**Zea mays LOC100274443 (26S proteasome non-ATPase regulatory subunit 1 homolog)**

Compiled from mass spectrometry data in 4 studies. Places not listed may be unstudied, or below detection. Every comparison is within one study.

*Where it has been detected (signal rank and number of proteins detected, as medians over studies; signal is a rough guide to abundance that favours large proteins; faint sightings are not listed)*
- root (Zea mays with Herbaspirillum seropedicae)	rank 580 of 1000 (1 study)
- root	rank 1300 of 2200 (3 studies, 450 to 3000)

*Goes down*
- Herbaspirillum seropedicae HRC54 inoculation vs uninoculated — roots of maize seedlings (var. Dekalb 7815) grown in CaCl2 solution — 2.1x (n=3)